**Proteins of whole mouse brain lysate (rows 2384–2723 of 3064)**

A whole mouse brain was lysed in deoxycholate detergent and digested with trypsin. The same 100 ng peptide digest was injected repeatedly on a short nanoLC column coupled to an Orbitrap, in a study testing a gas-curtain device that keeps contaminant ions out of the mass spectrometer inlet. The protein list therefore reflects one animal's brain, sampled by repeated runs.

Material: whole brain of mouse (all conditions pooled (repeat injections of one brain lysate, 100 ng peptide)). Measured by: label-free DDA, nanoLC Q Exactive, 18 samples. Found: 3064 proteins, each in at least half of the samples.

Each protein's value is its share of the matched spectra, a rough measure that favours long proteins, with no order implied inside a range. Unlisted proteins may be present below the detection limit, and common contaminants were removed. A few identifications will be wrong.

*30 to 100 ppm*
Gene,Description
Aamdc,Mth938 domain-containing protein
Aarsd1,Alanyl-tRNA editing protein Aarsd1
Ablim3,Actin-binding LIM protein 3
Abracl,Costars family protein ABRACL
Acbd6,Acyl-CoA-binding domain-containing protein 6
Ace,Angiotensin-converting enzyme
Ache,Acetylcholinesterase
Actl6b,Actin-like protein 6B
Adck1,AarF domain-containing protein kinase 1
Adcy1,Adenylate cyclase type 1
Akap7,A-kinase anchor protein 7 isoform alpha
Aldh18a1,Delta-1-pyrroline-5-carboxylate synthase
Aldh3b1,Aldehyde dehydrogenase family 3 member B1
Amer2,APC membrane recruitment protein 2
Ankrd13a,Ankyrin repeat domain-containing protein 13A
Ankrd34a,Ankyrin repeat domain 34A
Anp32e,Acidic leucine-rich nuclear phosphoprotein 32 family member E
Anpep,Aminopeptidase N
Apba1,Amyloid-beta A4 precursor protein-binding family A member 1
Apoc1,Apolipoprotein C-I
Arf4,ADP-ribosylation factor 4
Arfgap2,ADP-ribosylation factor GTPase-activating protein 2
Arfgef2,Brefeldin A-inhibited guanine nucleotide-exchange protein 2
Arhgap23,Rho GTPase-activating protein 23
Arhgdib,Rho GDP-dissociation inhibitor 2
Arl6ip1,ADP-ribosylation factor-like protein 6-interacting protein 1
Arsb,Arylsulfatase B
Arvcf,Splicing regulator ARVCF
Asap2,"Arf-GAP with SH3 domain, ANK repeat and PH domain-containing protein 2"
Ate1,Arginyl-tRNA--protein transferase 1
Atp5mc1,"ATP synthase F(0) complex subunit C1, mitochondrial"
Bax,Apoptosis regulator BAX
Bcs1l,Mitochondrial chaperone BCS1
Bola2,BolA-like protein 2
Brcc3,Lys-63-specific deubiquitinase BRCC36
Brox,BRO1 domain-containing protein BROX
Bub3,Mitotic checkpoint protein BUB3
Ca14,Carbonic anhydrase 14
Cacng8,Voltage-dependent calcium channel gamma-8 subunit
Cbln3,Cerebellin-3
Cc2d1a,Coiled-coil and C2 domain-containing protein 1A
Ccdc124,Coiled-coil domain-containing protein 124
Ccdc136,Coiled-coil domain-containing protein 136
Ccdc177,Coiled-coil domain-containing protein 177
Ccdc22,Coiled-coil domain-containing protein 22
Ccdc47,PAT complex subunit CCDC47
Cd99l2,CD99 antigen-like protein 2
Cdkn1b,Cyclin-dependent kinase inhibitor 1B
Chchd2,Coiled-coil-helix-coiled-coil-helix domain-containing protein 2
Chmp1a,Charged multivesicular body protein 1a
Chmp5,Charged multivesicular body protein 5
Clec2l,C-type lectin domain family 2 member L
Clic1,Chloride intracellular channel protein 1
Cnot1,CCR4-NOT transcription complex subunit 1
Coa3,"Cytochrome c oxidase assembly factor 3 homolog, mitochondrial"
Coa7,Cytochrome c oxidase assembly factor 7
Coasy,Bifunctional coenzyme A synthase
Col22a1,"Collagen, type XXII, alpha 1"
Cops7b,COP9 signalosome complex subunit 7b
Copz1,Coatomer subunit zeta-1
Coq6,"Ubiquinone biosynthesis monooxygenase COQ6, mitochondrial"
Cox17,Cytochrome c oxidase copper chaperone
Cpeb3,Cytoplasmic polyadenylation element-binding protein 3
Cplx3,Complexin-3
Cpsf6,Cleavage and polyadenylation specificity factor subunit 6
Creld1,Protein disulfide isomerase Creld1
Csnk1e,Casein kinase I isoform epsilon
Ctsl,Procathepsin L
Cygb,Cytoglobin
Czib,CXXC motif containing zinc binding protein
D430041D05Rik,RIKEN cDNA D430041D05 gene
Dad1,Dolichyl-diphosphooligosaccharide--protein glycosyltransferase subunit DAD1
Dcun1d1,DCN1-like protein 1
Ddi2,Protein DDI1 homolog 2
Dek,Protein DEK
Diaph1,Protein diaphanous homolog 1
Dip2a,Disco-interacting protein 2 homolog A
Dip2c,Disco interacting protein 2 homolog C
Dmd,Dystrophin
Dock9,Dedicator of cytokinesis protein 9
Dpp7,Dipeptidyl peptidase 2
Ebp,"3-beta-hydroxysteroid-Delta(8),Delta(7)-isomerase"
Ech1,"Delta(3,5)-Delta(2,4)-dienoyl-CoA isomerase, mitochondrial"
Echdc1,Ethylmalonyl-CoA decarboxylase
Efnb3,Ephrin-B3
Ehbp1,EH domain-binding protein 1
Eif2a,Eukaryotic translation initiation factor 2A
Eif3d,Eukaryotic translation initiation factor 3 subunit D
Eif4a3,Eukaryotic initiation factor 4A-III
Eipr1,EARP and GARP complex-interacting protein 1
Elfn2,Protein phosphatase 1 regulatory subunit 29
Elmod1,ELMO domain-containing protein 1
Epb41,Protein 4.1
Eri3,ERI1 exoribonuclease 3
Etf1,Eukaryotic peptide chain release factor subunit 1
Evl,Ena/VASP-like protein
Exoc1,Exocyst complex component 1
Exoc5,Exocyst complex component 5
F3,Tissue factor
Fam114a2,Protein FAM114A2
Flii,Protein flightless-1 homolog
Flnb,Filamin-B
Fmr1,Fragile X messenger ribonucleoprotein 1
Fry,Protein furry homolog
Fsip2,Fibrous sheath-interacting protein 2
Fxr1,RNA-binding protein FXR1
Fyn,Tyrosine-protein kinase Fyn
G3bp1,Ras GTPase-activating protein-binding protein 1
Gabrb1,Gamma-aminobutyric acid receptor subunit beta-1
Galk1,Galactokinase
Gba2,Non-lysosomal glucosylceramidase
Gbe1,"1,4-alpha-glucan-branching enzyme"
Gde1,Glycerophosphodiester phosphodiesterase 1
Get4,Golgi to ER traffic protein 4 homolog
Ggct,Gamma-glutamylcyclotransferase
Gm49601,Septin
Gm56451,"Predicted gene, 56451"
Gm6525,Predicted pseudogene 6525
Gng10,Guanine nucleotide-binding protein G(I)/G(S)/G(O) subunit gamma-10
GOLGA7B,Golgin subfamily A member 7B
Golt1b,Vesicle transport protein GOT1B
Gpt,Alanine aminotransferase 1
Gucy1a1,Guanylate cyclase soluble subunit alpha-1
Habp4,Intracellular hyaluronan-binding protein 4
Hdac6,Protein deacetylase HDAC6
Hebp1,Heme-binding protein 1
Hhat,Protein-cysteine N-palmitoyltransferase HHAT
Hint3,Adenosine 5'-monophosphoramidase HINT3
Hnmt,Histamine N-methyltransferase
Hnrnpf,Heterogeneous nuclear ribonucleoprotein F
Hp,Haptoglobin
Hspg2,Basement membrane-specific heparan sulfate proteoglycan core protein
Htra1,Serine protease HTRA1
Hypk,Huntingtin-interacting protein K
Icmt,Protein-S-isoprenylcysteine O-methyltransferase
Ift70a1,Intraflagellar transport protein 70A1
Igbp1,Immunoglobulin-binding protein 1
Iglon5,IgLON family member 5
Inf2,Inverted formin-2
Kifap3,Kinesin-associated protein 3
Kifbp,KIF-binding protein
Kng1,Kininogen-1
Kpna4,Importin subunit alpha-3
Kyat3,Kynurenine--oxoglutarate transaminase 3
Lactb2,Endoribonuclease LACTB2
Lamp1,Lysosome-associated membrane glycoprotein 1
Lamp5,Lysosome-associated membrane glycoprotein 5
Lamtor3,Ragulator complex protein LAMTOR3
Limch1,LIM and calponin homology domains-containing protein 1
Lpcat4,Lysophospholipid acyltransferase LPCAT4
Lrrc4b,Leucine-rich repeat-containing protein 4B
Lsm12,Protein LSM12
Lsm3,U6 snRNA-associated Sm-like protein LSm3
Lsm4,U6 snRNA-associated Sm-like protein LSm4
Luc7l3,Luc7-like protein 3
Macrod2,ADP-ribose glycohydrolase MACROD2
Maged1,Melanoma-associated antigen D1
Map2k2,Dual specificity mitogen-activated protein kinase kinase 2
Map7,Ensconsin
Marchf5,E3 ubiquitin-protein ligase MARCHF5
Mcat,"Malonyl-CoA-acyl carrier protein transacylase, mitochondrial"
Mogs,Mannosyl-oligosaccharide glucosidase
Mpc1,Mitochondrial pyruvate carrier 1
Mri1,Methylthioribose-1-phosphate isomerase
Mrps34,Small ribosomal subunit protein mS34
Mrps7,Small ribosomal subunit protein uS7m
Mrrf,"Ribosome-recycling factor, mitochondrial"
Mrtfb,Myocardin-related transcription factor B
Mt-Cyb,Cytochrome b
Mt2,Metallothionein-2
Mtap,S-methyl-5'-thioadenosine phosphorylase
Mtch1,Mitochondrial carrier homolog 1
Mtmr1,Phosphatidylinositol-3-phosphate phosphatase MTMR1
Mtnd4,NADH-ubiquinone oxidoreductase chain 4
Mtres1,Mitochondrial transcription rescue factor 1
Mtss2,Protein MTSS 2
Myg1,MYG1 exonuclease
Myl9,Myosin regulatory light polypeptide 9
Ndufa3,NADH dehydrogenase [ubiquinone] 1 alpha subcomplex subunit 3
Ndufaf3,NADH dehydrogenase [ubiquinone] 1 alpha subcomplex assembly factor 3
Ndufb2,"NADH dehydrogenase [ubiquinone] 1 beta subcomplex subunit 2, mitochondrial"
Necab1,N-terminal EF-hand calcium-binding protein 1
Nin,Ninein
Nova1,RNA-binding protein Nova-1
Nqo1,NAD(P)H dehydrogenase [quinone] 1
Nrbp1,Nuclear receptor-binding protein
Nrdc,Nardilysin
Nrxn2,Neurexin-2
Nt5c2,Cytosolic purine 5'-nucleotidase
Nucks1,Nuclear ubiquitous casein and cyclin-dependent kinase substrate 1
Nudt5,ADP-sugar pyrophosphatase
Osbpl10,Oxysterol-binding protein-related protein 10
Pacs2,Phosphofurin acidic cluster sorting protein 2
Pank4,4'-phosphopantetheine phosphatase
Papss1,Bifunctional 3'-phosphoadenosine 5'-phosphosulfate synthase 1
Pcbp3,Poly(rC)-binding protein 3
Pcdhga7,Protocadherin gamma A7
Pcnp,PEST proteolytic signal-containing nuclear protein
Pde4b,Phosphodiesterase
Pdha2,"Pyruvate dehydrogenase E1 component subunit alpha, testis-specific form, mitochondrial"
Pdxdc1,Pyridoxal-dependent decarboxylase domain-containing protein 1
Pfdn4,Prefoldin subunit 4
Pgam2,Phosphoglycerate mutase 2
Phf5a,PHD finger-like domain-containing protein 5A
Plbd2,Putative phospholipase B-like 2
Plcd1,"1-phosphatidylinositol 4,5-bisphosphate phosphodiesterase delta-1"
Plch2,"1-phosphatidylinositol 4,5-bisphosphate phosphodiesterase eta-2"
Pls1,Plastin-1
Plxnb2,Plexin-B2
Pnp,Purine nucleoside phosphorylase
Pnpo,Pyridoxine-5'-phosphate oxidase
Ppm1f,Protein phosphatase 1F
Ppm1g,Protein phosphatase 1G
Ppp2ca,Serine/threonine-protein phosphatase 2A catalytic subunit alpha isoform
Ppp2r5c,Serine/threonine-protein phosphatase 2A 56 kDa regulatory subunit gamma isoform
Ppp6r1,Serine/threonine-protein phosphatase 6 regulatory subunit 1
Ppp6r3,Serine/threonine-protein phosphatase 6 regulatory subunit 3
Pptc7,Protein phosphatase PTC7 homolog
Prickle2,Prickle-like protein 2
Prkaa2,5'-AMP-activated protein kinase catalytic subunit alpha-2
Prkag2,5'-AMP-activated protein kinase subunit gamma-2
Prmt8,Protein arginine N-methyltransferase 8
Psmg1,Proteasome assembly chaperone 1
Psph,Phosphoserine phosphatase
Ptgds,Prostaglandin-H2 D-isomerase
Ptges2,Prostaglandin E synthase 2
Ptpmt1,Phosphatidylglycerophosphatase and protein-tyrosine phosphatase 1
Ptrhd1,Putative peptidyl-tRNA hydrolase PTRHD1
Pts,6-pyruvoyl tetrahydrobiopterin synthase
Pym1,Partner of Y14 and mago
Q8BZ07,Signal recognition particle 19 kDa protein
Qki,KH domain-containing RNA-binding protein QKI
Rab24,Ras-related protein Rab-24
Rab2b,Ras-related protein Rab-2B
Rab33b,Ras-related protein Rab-33B
Rab4b,Ras-related protein Rab-4B
Ralgapa1,Ral GTPase-activating protein subunit alpha-1
Ranbp3,Ran-binding protein 3
Rasa3,Ras GTPase-activating protein 3
Rasal2,RAS protein activator like 2
Rbbp7,Histone-binding protein RBBP7
Rbfox3,RNA binding protein fox-1 homolog 3
Rbmx,"RNA-binding motif protein, X chromosome"
Rbp1,Retinol-binding protein 1
Rbx1,E3 ubiquitin-protein ligase RBX1
Rcc1,Regulator of chromosome condensation
Rgs7bp,Regulator of G-protein signaling 7-binding protein
Ric8a,Chaperone Ric-8A
Rimbp2,RIMS-binding protein 2
Rpl22,Large ribosomal subunit protein eL22
Rpl35a,Large ribosomal subunit protein eL33
Rps15,Small ribosomal subunit protein uS19
Rps27,Small ribosomal subunit protein eS27
Rps29,Small ribosomal subunit protein uS14
Rraga,Ras-related GTP-binding protein A
Rsu1,Ras suppressor protein 1
RtcA,RNA 3'-terminal phosphate cyclase
Sacs,Sacsin
Scyl2,SCY1-like protein 2
Sec23ip,SEC23-interacting protein
Sec61b,Protein transport protein Sec61 subunit beta
Selenom,Selenoprotein M
Selenoo,"Protein adenylyltransferase SelO, mitochondrial"
Sephs1,"Selenide, water dikinase 1"
Serpina1b,Alpha-1-antitrypsin 1-2
Serpina1d,Alpha-1-antitrypsin 1-4
Setd3,Actin-histidine N-methyltransferase
Sez6l2,Seizure 6-like protein 2
Sf3b4,Splicing factor 3B subunit 4
Sh2d5,SH2 domain-containing protein 5
Shisa4,Protein shisa-4
Shisa6,Protein shisa-6
Slc23a2,Solute carrier family 23 member 2
Slc39a10,Zinc transporter ZIP10
Slc4a3,Anion exchange protein 3
Slc7a11,Cystine/glutamate transporter
Slc7a8,Large neutral amino acids transporter small subunit 2
Slc9a7,Sodium/hydrogen exchanger 7
Smc3,Structural maintenance of chromosomes protein 3
Smu1,WD40 repeat-containing protein SMU1
Snf8,Vacuolar-sorting protein SNF8
Snrpb,Small nuclear ribonucleoprotein-associated protein B
Snrpd1,Small nuclear ribonucleoprotein Sm D1
Snrpg,Small nuclear ribonucleoprotein G
Spag9,C-Jun-amino-terminal kinase-interacting protein 4
Spock2,Testican-2
Spon1,Spondin-1
Srrm1,Serine/arginine repetitive matrix protein 1
Srrm2,Serine/arginine repetitive matrix protein 2
Srsf10,Serine/arginine-rich splicing factor 10
Srsf5,Serine/arginine-rich splicing factor 5
Ssr1,Translocon-associated protein subunit alpha
Stk11,Serine/threonine-protein kinase STK11
Stk32c,Serine/threonine-protein kinase 32C
Sumo1,Small ubiquitin-related modifier 1
Syap1,Synapse-associated protein 1
Taok1,Serine/threonine-protein kinase TAO1
Tbcd,Tubulin-specific chaperone D
Tbce,Tubulin-specific chaperone E
Tgm2,Protein-glutamine gamma-glutamyltransferase 2
Timm10b,Mitochondrial import inner membrane translocase subunit Tim10 B
Timm8b,Mitochondrial import inner membrane translocase subunit Tim8 B
Tm9sf2,Transmembrane 9 superfamily member 2
Tm9sf3,Transmembrane 9 superfamily member 3
Tmed9,Transmembrane emp24 domain-containing protein 9
Tmem132b,Transmembrane protein 132B
Tmem35a,Novel acetylcholine receptor chaperone
Tnpo3,Transportin-3
Tomm7,Mitochondrial import receptor subunit TOM7 homolog
Top1,DNA topoisomerase 1
Top2b,DNA topoisomerase 2-beta
Tpbg,Trophoblast glycoprotein
Trappc11,Trafficking protein particle complex subunit 11
Trappc12,Trafficking protein particle complex subunit 12
Trappc9,Trafficking protein particle complex subunit 9
Trim32,E3 ubiquitin-protein ligase TRIM32
Trp53i11,Tumor protein p53-inducible protein 11
Tsc22d1,TSC22 domain family protein 1
Tsnax,Translin-associated protein X
Tspyl4,Testis-specific Y-encoded-like protein 4
Ttll12,Tubulin--tyrosine ligase-like protein 12
Ttn,Titin
Ube2j1,Ubiquitin-conjugating enzyme E2 J1
Ube2z,Ubiquitin-conjugating enzyme E2 Z
Ube4a,Ubiquitin conjugation factor E4 A
Ube4b,Ubiquitin conjugation factor E4 B
Ubfd1,Ubiquitin domain-containing protein UBFD1
Ubxn7,UBX domain-containing protein 7
Ugt8,2-hydroxyacylsphingosine 1-beta-galactosyltransferase
Usp4,Ubiquitin carboxyl-terminal hydrolase 4
Vamp7,Vesicle-associated membrane protein 7
Vkorc1l1,Vitamin K epoxide reductase complex subunit 1-like protein 1
Vps13a,Intermembrane lipid transfer protein VPS13A
Vps25,Vacuolar protein-sorting-associated protein 25
Vps33a,Vacuolar protein sorting-associated protein 33A
Wdfy3,WD repeat and FYVE domain-containing protein 3
Wdr48,WD repeat-containing protein 48
Wdr77,Methylosome protein WDR77
Wnk1,Serine/threonine-protein kinase WNK1
Znf326,DBIRD complex subunit ZNF326